## CELE_F49C12.12 Ribonuclease kappa in Caenorhabditis elegans

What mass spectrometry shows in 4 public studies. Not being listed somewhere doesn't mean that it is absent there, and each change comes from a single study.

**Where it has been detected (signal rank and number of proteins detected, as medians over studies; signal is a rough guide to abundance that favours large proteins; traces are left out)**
  whole body — rank 1200 of 5100 (2 studies, 1100 to 1400)
  young adult — rank 2800 of 5400 (1 study)

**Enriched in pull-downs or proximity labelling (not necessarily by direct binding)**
  streptavidin pull-downs from Caenorhabditis elegans worms; UFD-3 TurboID pull-down vs no TurboID control: 13× (n=3)